Rattus norvegicus Atp5mc1 ATP synthase F(0) complex subunit C1, mitochondrial

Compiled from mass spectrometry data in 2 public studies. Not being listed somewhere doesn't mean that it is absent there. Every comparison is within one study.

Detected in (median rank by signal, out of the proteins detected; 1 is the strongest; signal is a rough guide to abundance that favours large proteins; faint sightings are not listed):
INS-1E cells | no. 790 of 10000 (1 study)
heart | no. 2500 of 4000 (1 study)

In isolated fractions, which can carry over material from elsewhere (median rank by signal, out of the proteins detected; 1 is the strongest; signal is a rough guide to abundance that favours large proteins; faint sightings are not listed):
INS-1E cells, membranes | no. 700 of 9300 (1 study)
INS-1E cells, nucleus | no. 1600 of 9300 (1 study)

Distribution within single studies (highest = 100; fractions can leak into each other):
fractions of INS-1E cells: membranes 100, whole 90, nucleus 49, cytoplasm 9

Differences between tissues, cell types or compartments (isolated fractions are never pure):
Rattus norvegicus INS-1E cells; cytoplasm vs total lysate: 14x lower (n=3)
Rattus norvegicus INS-1E cells; nucleus vs total lysate: 1.9x lower (n=3)